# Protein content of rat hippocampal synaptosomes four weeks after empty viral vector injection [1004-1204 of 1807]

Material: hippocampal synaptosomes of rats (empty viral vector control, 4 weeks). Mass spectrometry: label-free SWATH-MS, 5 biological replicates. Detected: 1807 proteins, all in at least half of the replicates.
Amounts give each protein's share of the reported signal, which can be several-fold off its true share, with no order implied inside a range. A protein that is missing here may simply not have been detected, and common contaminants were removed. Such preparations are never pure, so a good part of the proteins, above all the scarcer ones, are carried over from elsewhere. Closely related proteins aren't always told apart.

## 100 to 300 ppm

| Gene name | Description | Annotated in |
| --- | --- | --- |
| A0A096MIZ1 |  |  |
| A0A0G2JTW1 |  |  |
| A0A0G2K121 |  |  |
| A0A0G2K8H0 |  |  |
| A0A140TA99 |  |  |
| Acadl | Long-chain specific acyl-CoA dehydrogenase, mitochondrial | mitochondrion |
| Adsl | Adenylosuccinate lyase |  |
| Agl | Glycogen debranching enzyme |  |
| Ap1m1 | AP-1 complex subunit mu-1 | cytoplasmic vesicle and clathrin-coated vesicle membrane |
| Ap3m2 | AP-3 complex subunit mu-2 | Golgi and cytoplasmic vesicle membrane |
| Arl3 | ADP-ribosylation factor-like protein 3 | Golgi and cytoplasm |
| Ccdc51 | Coiled-coil domain containing 51 |  |
| Cdc42 | Cell division control protein 42 homolog |  |
| Cdipt | CDP-diacylglycerol--inositol 3-phosphatidyltransferase | endoplasmic reticulum and cell membrane |
| Cdk5 | Cyclin-dependent kinase 5 | cytoplasm and nucleus |
| Clpp | ATP-dependent Clp protease proteolytic subunit |  |
| Copb1 | Coatomer subunit beta | cytoplasm and Golgi |
| Coro2b | Coronin |  |
| Cotl1 | Coactosin-like protein | cytoplasm and cytoskeleton |
| Cracdl | CRACD like |  |
| D3ZNQ6 |  |  |
| Dars1 | Aspartate--tRNA ligase, cytoplasmic | cytoplasm |
| Ddx6 | Probable ATP-dependent RNA helicase DDX6 |  |
| Dgkg | Diacylglycerol kinase gamma | membrane and cytoplasm |
| Dnaja4 | DnaJ (Hsp40) homolog, subfamily A, member 4 |  |
| Eipr1 | EARP and GARP complex-interacting protein 1 |  |
| Emc3 | ER membrane protein complex subunit 3 | endoplasmic reticulum |
| Epn1 | Epsin 1 |  |
| Erc1 | ELKS/RAB6-interacting/CAST family member 1 |  |
| Esd | S-formylglutathione hydrolase | cytoplasm and cytoplasmic vesicle |
| Exoc8 | Exocyst complex component 8 | cytoplasm and perinuclear region |
| Frrs1l | DOMON domain-containing protein FRRS1L | cell membrane and synapse |
| Gstz1 | Maleylacetoacetate isomerase |  |
| Hebp1 | Heme-binding protein 1 |  |
| Hexb | Beta-hexosaminidase subunit beta | lysosome and cytoplasmic vesicle |
| Itm2b | Integral membrane protein 2B | Golgi and cell membrane |
| Itsn1 | Intersectin-1 | endomembrane system and synapse |
| Jup | Junction plakoglobin | cell junction and adherens junction |
| Kars1 | Lysine--tRNA ligase | cytoplasm and cytosol |
| Mt-nd4 | NADH-ubiquinone oxidoreductase chain 4 | mitochondrion |
| Nars1 | Asparagine--tRNA ligase, cytoplasmic |  |
| Ncln | BOS complex subunit NCLN |  |
| Nln | Neurolysin, mitochondrial |  |
| Nsfl1c | NSFL1 cofactor p47 | nucleus and Golgi |
| Pmm2 | Phosphomannomutase |  |
| Pmpcb | Mitochondrial-processing peptidase subunit beta | mitochondrion |
| Ppfia2 | PTPRF interacting protein alpha 2 |  |
| Ppp1cc | Serine/threonine-protein phosphatase PP1-gamma catalytic subunit | cytoplasm and nucleus |
| Psmd1 | 26S proteasome non-ATPase regulatory subunit 1 |  |
| Q6IMX8 |  |  |
| Rab4b | Ras-related protein Rab-4B | cell membrane and early endosome membrane |
| Rad23b | UV excision repair protein RAD23 homolog B | nucleus and cytoplasm |
| Rhog | Rho-related GTP-binding protein RhoG |  |
| Rpl3 | Large ribosomal subunit protein uL3 | nucleus and nucleolus |
| Septin4 | Septin-4 | cytoplasm and cell projection |
| Sgta | Small glutamine-rich tetratricopeptide repeat-containing protein alpha | cytoplasm and nucleus |
| Shank1 | SH3 and multiple ankyrin repeat domains protein 1 | cytoplasm and synapse |
| Shank2 | SH3 and multiple ankyrin repeat domains protein 2 | apical cell membrane and cytoplasm |
| Shmt2 | Serine hydroxymethyltransferase |  |
| Slc27a4 | Arachidonate--CoA ligase |  |
| Sparcl1 | SPARC-like protein 1 |  |
| Strn | Striatin |  |
| Tfam | Transcription factor A, mitochondrial | mitochondrion and nucleus |
| Tmem126a | Transmembrane protein 126A | mitochondrion |
| Tmx2 | Thioredoxin-related transmembrane protein 2 | endoplasmic reticulum and mitochondrion |
| Tomm34 | Mitochondrial import receptor subunit TOM34 | cytoplasm and mitochondrion |
| Tpm3 | Tropomyosin alpha-3 chain | cytoplasm and cytoskeleton |
| Tprg1l | Tumor protein p63-regulated gene 1-like protein | cytoplasmic vesicle and secretory vesicle |
| Trappc5 | Trafficking protein particle complex subunit 5 |  |
| Trim3 | RING-type E3 ubiquitin transferase |  |
| Txndc5 | Thioredoxin domain-containing protein 5 |  |

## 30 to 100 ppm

| Symbol | Protein |
| --- | --- |
| Abcd3 | ATP-binding cassette sub-family D member 3 |
| Abhd6 | Monoacylglycerol lipase ABHD6 |
| Abi1 | Abi1 protein |
| Acaa2 | Acetyl-CoA acyltransferase 2 |
| Acadm | Medium-chain specific acyl-CoA dehydrogenase, mitochondrial |
| Actr10 | Actin-related protein 10 |
| Adgrl1 | Adhesion G protein-coupled receptor L1 |
| Ak5 | Adenylate kinase isoenzyme 5 |
| Akap5 | A-kinase anchoring protein 5 |
| Ampd3 | AMP deaminase |
| Anp32a | Acidic leucine-rich nuclear phosphoprotein 32 family member |
| App | Amyloid-beta precursor protein |
| Arsb | Arylsulfatase B |
| Atat1 | Alpha-tubulin N-acetyltransferase 1 |
| Basp1 | Brain acid soluble protein 1 |
| Bcas1 | Brain enriched myelin associated protein 1 |
| Cab39 | Calcium binding protein 39 |
| Capza1 | F-actin-capping protein subunit alpha-1 |
| Cat | Catalase |
| Cd9 | CD9 antigen |
| Clip2 | CAP-GLY domain containing linker protein 2 |
| Clpb | Mitochondrial disaggregase |
| Cmas | N-acylneuraminate cytidylyltransferase |
| Cmpk1 | Cytidine/uridine monophosphate kinase 1 |
| Coq5 | 2-methoxy-6-polyprenyl-1,4-benzoquinol methylase, mitochondrial |
| Cpt1a | Carnitine O-palmitoyltransferase 1, liver isoform |
| Csrp1 | Cysteine and glycine-rich protein 1 |
| Cst3 | Cystatin-C |
| Cttnbp2 | Cortactin-binding protein 2 |
| Cul5 | Cullin-5 |
| D2hgdh | D-2-hydroxyglutarate dehydrogenase, mitochondrial |
| D3Z8I7 |  |
| D3ZWW5 |  |
| Ddb1 | Damage-specific DNA binding protein 1 |
| Ddx3x | RNA helicase |
| Dnajb11 | DnaJ homolog subfamily B member 11 |
| Dnajc5 | DnaJ homolog subfamily C member 5 |
| Dtd1 | D-aminoacyl-tRNA deacylase |
| Eea1 | Early endosome antigen 1 |
| Elp1 | Elongator complex protein 1 |
| Elp3 | Elongator complex protein 3 |
| Enpp6 | Glycerophosphocholine cholinephosphodiesterase ENPP6 |
| Eri3 | ERI1 exoribonuclease family member 3 |
| F1LN59 |  |
| F1LNE8 |  |
| F1LTW9 |  |
| Faf2 | Fas associated factor family member 2 |
| Fahd1 | Oxaloacetate tautomerase FAHD1, mitochondrial |
| Fundc2 | FUN14 domain-containing protein 2 |
| Gabarapl2 | Gamma-aminobutyric acid receptor-associated protein-like 2 |
| Glg1 | Golgi apparatus protein 1 |
| Glrx3 | Glutaredoxin-3 |
| Gps1 | COP9 signalosome complex subunit 1 |
| Grk2 | Beta-adrenergic receptor kinase 1 |
| Gsr | glutathione-disulfide reductase |
| Hibch | 3-hydroxyisobutyryl-CoA hydrolase, mitochondrial |
| Hnrnpa2b1 | Heterogeneous nuclear ribonucleoproteins A2/B1 |
| Hnrnpu | Heterogeneous nuclear ribonucleoprotein U |
| Hp1bp3 | Heterochromatin protein 1-binding protein 3 |
| Igg-2a | Ig gamma-2A chain C region |
| Kctd4 | Potassium channel tetramerization domain containing 4 |
| Khsrp | Far upstream element-binding protein 2 |
| Klc2 | Kinesin light chain |
| L2hgdh | L-2-hydroxyglutarate dehydrogenase, mitochondrial |
| Lamp1 | Lysosome-associated membrane glycoprotein 1 |
| Lnpk | Endoplasmic reticulum junction formation protein lunapark |
| Lrrc7 | Leucine-rich repeat-containing protein 7 |
| M0RB22 |  |
| Mapt | Microtubule-associated protein |
| Mark2 | non-specific serine/threonine protein kinase |
| Mblac2 | Acyl-coenzyme A thioesterase MBLAC2 |
| Me1 | Malic enzyme |
| Mink1 | non-specific serine/threonine protein kinase |
| Mpp3 | MAGUK p55 subfamily member 3 |
| Naca | Nascent polypeptide associated complex subunit alpha |
| Nadk2 | NAD kinase 2, mitochondrial |
| Ncs1 | Neuronal calcium sensor 1 |
| Ndrg1 | Protein NDRG1 |
| Nlrx1 | NLR family member X1 |
| Nudc | Nuclear migration protein nudC |
| Ociad1 | OCIA domain-containing protein 1 |
| Pabpc4 | Polyadenylate-binding protein |
| Pacsin2 | Protein kinase C and casein kinase substrate in neurons 2 protein |
| Pam | Peptidylglycine alpha-amidating monooxygenase |
| Pclo | Protein piccolo |
| Pdcd10 | Programmed cell death protein 10 |
| Pdxk | Pyridoxal kinase |
| Pef1 | Peflin |
| Pgm2l1 | Phosphoglucomutase 2-like 1 |
| Pitpna | Phosphatidylinositol transfer protein alpha isoform |
| Ppa1 | inorganic diphosphatase |
| Praf2 | PRA1 family protein |
| Psma2 | Proteasome subunit alpha type-2 |
| Psmb2 | Proteasome subunit beta type-2 |
| Psmb7 | Proteasome subunit beta type-7 |
| Ptpn9 | Tyrosine-protein phosphatase non-receptor type 9 |
| Pyroxd2 | Pyridine nucleotide-disulfide oxidoreductase domain-containing protein 2 |
| Q5U355 |  |
| Q924M0 |  |
| Rab12 | Ras-related protein Rab-12 |
| Rab9b | small monomeric GTPase |
| Rabggta | Geranylgeranyl transferase type-2 subunit alpha |
| Rcn2 | Reticulocalbin-2 |
| Rftn2 | Raftlin family member 2 |
| Rgs12 | Regulator of G-protein signaling 12 |
| Rmnd1 | Required for meiotic nuclear division 1 homolog |
| Ruvbl1 | RuvB-like 1 |
| Scp2 | Sterol carrier protein 2 |
| Shisa6 | Shisa family member 6 |
| Sirt3 | NAD-dependent protein deacetylase |
| Slc25a18 | Mitochondrial glutamate carrier 2 |
| Slc25a27 | Mitochondrial uncoupling protein 4 |
| Slc25a51 | Mitochondrial nicotinamide adenine dinucleotide transporter SLC25A51 |
| Slc38a3 | Sodium-coupled neutral amino acid transporter 3 |
| Slc44a2 | Choline transporter-like protein 2 |
| Slc7a5 | Large neutral amino acids transporter small subunit 1 |
| Tars2 | Threonine--tRNA ligase, mitochondrial |
| Tfg | RCG52996, isoform CRA_a |
| Tfrc | Transferrin receptor protein 1 |
| Them4 | Acyl-coenzyme A thioesterase THEM4 |
| Tmem33 | Transmembrane protein 33 |
| Txnl1 | Thioredoxin-like 1 |
| Ube2k | Ubiquitin-conjugating enzyme E2K |
| Vcan | Versican core protein |
| Vps52 | Vacuolar protein sorting-associated protein 52 homolog |
| Wars1 | Tryptophan--tRNA ligase, cytoplasmic |
| Wasl | Actin nucleation-promoting factor WASL |
| Wdr13 | WD repeat domain 13 |
| Wdr48 | WD repeat-containing protein 48 |
| Wnk2 | non-specific serine/threonine protein kinase |